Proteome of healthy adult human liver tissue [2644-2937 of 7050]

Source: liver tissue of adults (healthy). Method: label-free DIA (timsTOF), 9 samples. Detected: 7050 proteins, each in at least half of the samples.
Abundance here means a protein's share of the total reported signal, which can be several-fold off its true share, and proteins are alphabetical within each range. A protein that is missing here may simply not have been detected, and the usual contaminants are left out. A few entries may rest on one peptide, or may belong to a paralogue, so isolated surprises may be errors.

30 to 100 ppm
C-X-C motif chemokine (A0A8I5KW61); Phosphatidylcholine translocator ABCB4 (ABCB4); ATP-binding cassette sub-family F member 2 (ABCF2); sn-1-specific diacylglycerol lipase ABHD11 (ABHD11); Phosphatidylserine lipase ABHD16A (ABHD16A); Acyl-CoA-binding domain-containing protein 4 (ACBD4); Adenosine deaminase (ADA); Double-stranded RNA-specific adenosine deaminase (ADAR); Alpha-adducin (ADD1).
Aftiphilin (AFTPH); N(4)-(beta-N-acetylglucosaminyl)-L-asparaginase (AGA); Arf-GAP domain and FG repeat-containing protein 1 (AGFG1); Protein argonaute-1 (AGO1); S-adenosylhomocysteine hydrolase-like protein 1 (AHCYL1); Axin interactor, dorsalization-associated protein (AIDA); A-kinase anchor protein 12 (AKAP12); Anoctamin-1 (ANO1); AP-1 complex subunit gamma-1 (AP1G1).
MICOS complex subunit MIC27 (APOOL); DCC-interacting protein 13-alpha (APPL1); ADP-ribosylation factor GTPase-activating protein 3 (ARFGAP3); Armadillo repeat-containing protein 10 (ARMC10); Actin-related protein 2/3 complex subunit 1B (ARPC1B); Endoplasmic reticulum transmembrane helix translocase (ATP13A1); Plasma membrane calcium-transporting ATPase 4 (ATP2B4); ATP synthase F(0) complex subunit j, mitochondrial (ATP5MJ); V-type proton ATPase subunit d 1 (ATP6V0D1).
V-type proton ATPase subunit F (ATP6V1F); Azurocidin (AZU1); Carotenoid-cleaving dioxygenase, mitochondrial (BCO2); Mitochondrial chaperone BCS1 (BCS1L); BolA-like protein 1 (BOLA1); BLOC-1-related complex subunit 5 (BORCS5); Mitotic checkpoint protein BUB3 (BUB3); Complement C1r subcomponent-like protein (C1RL); Complement component C8 beta chain (C8B).
Carbonic anhydrase 3 (CA3); Adenylyl cyclase-associated protein 2 (CAP2); Calpain-2 catalytic subunit (CAPN2); Peripheral plasma membrane protein CASK (CASK); Protein CBFA2T3 (CBFA2T3); Membrane cofactor protein (CD46); Macrosialin (CD68); HLA class II histocompatibility antigen gamma chain (CD74); Cytidine deaminase (CDA).
Ubiquitin-conjugating enzyme E2 R1 (CDC34); Cdc42 effector protein 1 (CDC42EP1); Cilia- and flagella-associated protein 91 (CFAP91); Mitochondrial intermembrane space import and assembly protein 40 (CHCHD4); Charged multivesicular body protein 3 (CHMP3); Charged multivesicular body protein 5 (CHMP5); CLIP-associating protein 1 (CLASP2); Mitochondrial disaggregase (CLPB); Lipid scramblase CLPTM1L (CLPTM1L).
Procollagen galactosyltransferase 1 (COLGALT1); COMM domain-containing protein 10 (COMMD10); COP9 signalosome complex subunit 5 (COPS5); COP9 signalosome complex subunit 7a (COPS7A); Cytochrome c oxidase subunit 7A2-like, mitochondrial (COX7A2L); Carboxypeptidase B2 (CPB2); Protein disulfide isomerase CRELD2 (CRELD2); Cold shock domain-containing protein E1 (CSDE1); Cleavage stimulation factor subunit 3 (CSTF3).
C-terminal-binding protein 1 (CTBP1); Lysosomal protective protein (CTSA); Cullin-2 (CUL2); Stromal cell-derived factor 1 (CXCL12); Cytochrome P450 4V2 (CYP4V2); Disabled homolog 2 (DAB2); Small ribosomal subunit protein mS29 (DAP3); D-aspartate oxidase (DDO); Desumoylating isopeptidase 1 (DESI1).
DNA fragmentation factor subunit alpha (DFFA); Dihydrofolate reductase (DHFR); Dehydrogenase/reductase SDR family member 11 (DHRS11); DnaJ homolog subfamily C member 8 (DNAJC8); Dermatopontin (DPT); Developmentally-regulated GTP-binding protein 1 (DRG1); Dual specificity protein phosphatase 23 (DUSP23); Cytoplasmic dynein 1 light intermediate chain 1 (DYNC1LI1); 116 kDa U5 small nuclear ribonucleoprotein component (EFTUD2).
Translation initiation factor eIF2B subunit gamma (EIF2B3); Translation initiation factor eIF2B subunit epsilon (EIF2B5); Eukaryotic translation initiation factor 4 gamma 2 (EIF4G2); Eukaryotic translation initiation factor 4 gamma 3 (EIF4G3); Endonuclease G, mitochondrial (ENDOG); Gamma-enolase (ENO2); Band 4.1-like protein 5 (EPB41L5); Epidermal growth factor receptor substrate 15-like 1 (EPS15L1); Eosinophil peroxidase (EPX).
Epithelial splicing regulatory protein 2 (ESRP2); Eukaryotic peptide chain release factor subunit 1 (ETF1); Ethanolamine-phosphate phospho-lyase (ETNPPL); Protein FAM98C (FAM98C); High affinity immunoglobulin gamma Fc receptor I (FCGR1A); L-fucose kinase (FCSK); Fermitin family homolog 3 (FERMT3); Four and a half LIM domains protein 1 (FHL1); Peptidyl-prolyl cis-trans isomerase FKBP7 (FKBP7).
FAD synthase (FLAD1); Alpha-ketoglutarate-dependent dioxygenase FTO (FTO); N-acetylgalactosamine-6-sulfatase (GALNS); Polypeptide N-acetylgalactosaminyltransferase 2 (GALNT2); 2-amino-3-ketobutyrate coenzyme A ligase, mitochondrial (GCAT); ADP-ribosylation factor-binding protein GGA1 (GGA1); PDZ domain-containing protein GIPC2 (GIPC2); ARF GTPase-activating protein GIT2 (GIT2); Alpha-galactosidase A (GLA).
Golgi apparatus protein 1 (GLG1); Glutaredoxin-1 (GLRX); GMP reductase 2 (GMPR2); Glycerol-3-phosphate acyltransferase 1, mitochondrial (GPAM); G-patch domain and KOW motifs-containing protein (GPKOW); glutathione transferase (GSTA3); Glutathione S-transferase (GSTM4); General transcription factor IIF subunit 1 (GTF2F1); Guanylate kinase (GUK1).
Hemoglobin subunit theta-1 (HBQ1); Guanosine-3',5'-bis(diphosphate) 3'-pyrophosphohydrolase MESH1 (HDDC3); HLA class II histocompatibility antigen, DQ alpha 1 chain (HLA-DQA1); Huntingtin-interacting protein K (HYPK); Immunoglobulin heavy variable 5-51 (IGHV5-51); Immunoglobulin lambda variable 3-21 (IGLV3-21); Immunoglobulin lambda variable 3-9 (IGLV3-9); Interleukin enhancer-binding factor 2 (ILF2); Integrin alpha-7 (ITGA7).
Inositol 1,4,5-trisphosphate-gated calcium channel ITPR3 (ITPR3); Uncharacterized protein KIAA1671 (KIAA1671); Kinesin-like protein KIF12 (KIF12); Importin subunit alpha-4 (KPNA3); Importin subunit alpha-3 (KPNA4); Trans-3-hydroxy-L-proline dehydratase (L3HYPDH); Delta(14)-sterol reductase LBR (LBR); Galectin-4 (LGALS4); Galectin-related protein (LGALSL).
Protein lin-7 homolog C (LIN7C); Lipopolysaccharide-responsive and beige-like anchor protein (LRBA); Leucine-rich repeat-containing protein 57 (LRRC57); U6 snRNA-associated Sm-like protein LSm2 (LSM2); U6 snRNA-associated Sm-like protein LSm3 (LSM3); Complex III assembly factor LYRM7 (LYRM7); Cation-dependent mannose-6-phosphate receptor (M6PR); Dolichyl-diphosphooligosaccharide--protein glycosyltransferase subunit MAGT1 (MAGT1); Dual specificity mitogen-activated protein kinase kinase 2 (MAP2K2).
Mannan-binding lectin serine protease 1 (MASP1); Acyl-coenzyme A thioesterase MBLAC2 (MBLAC2); Muscleblind-like protein 3 (MBNL3); Methyl-CpG-binding protein 2 (MECP2); Mediator of RNA polymerase II transcription subunit 1 (MED1); Mediator of RNA polymerase II transcription subunit 15 (MED15); MAX gene-associated protein (MGA); Alternative protein MKKS (MKKS); Large ribosomal subunit protein uL15m (MRPL15).
Large ribosomal subunit protein uL29m (MRPL47); Large ribosomal subunit protein mL50 (MRPL50); Small ribosomal subunit protein bS16m (MRPS16); Small ribosomal subunit protein mS27 (MRPS27); Methylsterol monooxygenase 1 (MSMO1); Methionine-R-sulfoxide reductase B1 (MSRB1); NADH-ubiquinone oxidoreductase chain 1 (MT-ND1); Myotubularin (MTM1); Phosphatidylinositol-3,5-bisphosphate 3-phosphatase MTMR6 (MTMR6).
Exosome RNA helicase MTR4 (MTREX); Major vault protein (MVP); Alpha-N-acetylglucosaminidase (NAGLU); Asparaginyl-tRNA synthetase (NARS2); NADH dehydrogenase [ubiquinone] 1 alpha subcomplex assembly factor 2 (NDUFAF2); Adaptin ear-binding coat-associated protein 1 (NECAP1); Serine/threonine-protein kinase Nek9 (NEK9); Putative nucleoside diphosphate kinase (NME2P1); NmrA-like family domain-containing protein 1 (NMRAL1).
RNA cytosine C(5)-methyltransferase NSUN2 (NSUN2); 7-methylguanosine phosphate-specific 5'-nucleotidase (NT5C3B); Uridine diphosphate glucose pyrophosphatase NUDT14 (NUDT14); Acyl-coenzyme A diphosphatase NUDT19 (NUDT19); Nuclear pore complex protein Nup214 (NUP214); Olfactomedin-like protein 3 (OLFML3); Optic atrophy 3 protein (OPA3); Oxidation resistance protein 1 (OXR1); 3-oxoacyl-[acyl-carrier-protein] synthase, mitochondrial (OXSM).
Platelet-activating factor acetylhydrolase IB subunit beta (PAFAH1B1); Platelet-activating factor acetylhydrolase 2, cytoplasmic (PAFAH2); Serine/threonine-protein kinase PAK 1 (PAK1); 4'-phosphopantetheine phosphatase (PANK4); PRKC apoptosis WT1 regulator protein (PAWR); [Pyruvate dehydrogenase (acetyl-transferring)] kinase isozyme 4, mitochondrial (PDK4); Xaa-Pro dipeptidase (PEPD); Phosphorylase b kinase gamma catalytic chain, liver/testis isoform (PHKG2); Phosphatidylinositol 4-kinase type 2-alpha (PI4K2A).
Protein PIGBOS1 (PIGBOS1); GPI-anchor transamidase (PIGK); Phosphatidylinositol 3-kinase regulatory subunit alpha (PIK3R1); PITH domain-containing protein 1 (PITHD1); Phosphatidylinositol transfer protein alpha isoform (PITPNA); Phospholipase A-2-activating protein (PLAA); 1-phosphatidylinositol 4,5-bisphosphate phosphodiesterase gamma-2 (PLCG2); Pleckstrin homology domain containing A6 (PLEKHA6); Pleckstrin homology domain-containing family O member 2 (PLEKHO2).
Perilipin-4 (PLIN4); Probable thioesterase PNKD (PNKD); Peptidyl-prolyl cis-trans isomerase-like 1 (PPIL1); Serine/threonine-protein phosphatase PP1-beta catalytic subunit (PPP1CB); Serine/threonine-protein phosphatase 2A 56 kDa regulatory subunit delta isoform (PPP2R5D); Calcineurin subunit B type 1 (PPP3R1); Lysosomal Pro-X carboxypeptidase (PRCP); Protein arginine N-methyltransferase 5 (PRMT5); Pre-mRNA-processing-splicing factor 8 (PRPF8).
Proteasome activator complex subunit 4 (PSME4); Peptidyl-tRNA hydrolase 2, mitochondrial (PTRH2); Poly(U)-binding-splicing factor PUF60 (PUF60); Parvalbumin alpha (PVALB); Nicotinate-nucleotide pyrophosphorylase [carboxylating] (QPRT); Ras-related protein Rab-35 (RAB35); mRNA export factor RAE1 (RAE1); RNA-binding protein Raly (RALY); Ran-binding protein 3 (RANBP3).
Ras-related protein Rap-2b (RAP2B); Histone-binding protein RBBP4 (RBBP4); Retinol dehydrogenase 14 (RDH14); RecQ like helicase 5 (RECQL5); Rab-interacting lysosomal protein (RILP); Receptor-interacting serine/threonine-protein kinase 1 (RIPK1); RNA-binding protein RO60 (RO60); Rho-associated protein kinase 2 (ROCK2); Ribonuclease P protein subunit p30 (RPP30).
Ras-related protein R-Ras (RRAS); Protein S100-A16 (S100A16); Protein S100-B (S100B); Sorting and assembly machinery component 50 homolog (SAMM50); Histone deacetylase complex subunit SAP18 (SAP18); Ribosome maturation protein SBDS (SBDS); Myotubularin-related protein 13 (SBF2); Secretory carrier-associated membrane protein 3 (SCAMP3); Selenoprotein P (SELENOP).
Septin-4 (SEPTIN4); Splicing factor 3A subunit 2 (SF3A2); Splicing factor 3B subunit 4 (SF3B4); Sigma non-opioid intracellular receptor 1 (SIGMAR1); Superkiller complex protein 8 (SKIC8); Monocarboxylate transporter 1 (SLC16A1); Mitochondrial adenyl nucleotide antiporter SLC25A24 (SLC25A24); Proton-coupled zinc antiporter SLC30A1 (SLC30A1); Zinc transporter ZIP11 (SLC39A11).
SWI/SNF complex subunit SMARCC2 (SMARCC2); Serine/threonine-protein kinase SMG1 (SMG1); U2 small nuclear ribonucleoprotein B'' (SNRPB2); U1 small nuclear ribonucleoprotein C (SNRPC); Small nuclear ribonucleoprotein G (SNRPG); Beta-2-syntrophin (SNTB2); Ankyrin repeat domain-containing protein SOWAHC (SOWAHC); C-Jun-amino-terminal kinase-interacting protein 4 (SPAG9); Signal peptide peptidase-like 2A (SPPL2A).
Serine/arginine-rich splicing factor 10 (SRSF10); FACT complex subunit SSRP1 (SSRP1); Signal transducing adapter molecule 2 (STAM2); Sulfotransferase 1A3 (SULT1A3/SULT1A4); Translational activator of cytochrome c oxidase 1 (TACO1); Deoxyribonuclease TATDN1 (TATDN1); TBC1 domain family member 15 (TBC1D15); TBC1 domain family member 17 (TBC1D17); Mitochondrial import inner membrane translocase subunit Tim23 (TIMM23/TIMM23B).
Transmembrane protein 179B (TMEM179B); Transmembrane protein 70, mitochondrial (TMEM70); Sigma intracellular receptor 2 (TMEM97); Thioredoxin-related transmembrane protein 4 (TMX4); Tensin-3 (TNS3); Mitochondrial import receptor subunit TOM40 homolog (TOMM40); DNA topoisomerase 1 (TOP1); Transformer-2 protein homolog alpha (TRA2A); Translocating chain-associated membrane protein 1 (TRAM1).
E3 ubiquitin-protein ligase TRIM4 (TRIM4); Thyroid receptor-interacting protein 6 (TRIP6); Ubiquitin-conjugating enzyme E2 B (UBE2B); Ubiquitin-conjugating enzyme E2 G2 (UBE2G2); Ubiquitin domain-containing protein UBFD1 (UBFD1); UBX domain-containing protein 6 (UBXN6); Ubiquitin carboxyl-terminal hydrolase 15 (USP15); Ubiquitin carboxyl-terminal hydrolase 7 (USP7); Vesicle-associated membrane protein 2 (VAMP2).
Vesicle-associated membrane protein 8 (VAMP8); Vasorin (VASN); Guanine nucleotide exchange factor VAV2 (VAV2); Prefoldin subunit 3 (VBP1); Versican core protein (VCAN); vitamin-K-epoxide reductase (warfarin-sensitive) (VKORC1L1); Vacuolar protein sorting-associated protein 4A (VPS4A); Visinin-like protein 1 (VSNL1); WW domain-binding protein 11 (WBP11).
Methylosome protein WDR77 (WDR77); WAS/WASL-interacting protein family member 2 (WIPF2); 5'-3' exoribonuclease 2 (XRN2); Tyrosine--tRNA ligase, mitochondrial (YARS2); Zinc finger CCCH domain-containing protein 7B (ZC3H7B); BUB3-interacting and GLEBS motif-containing protein ZNF207 (ZNF207).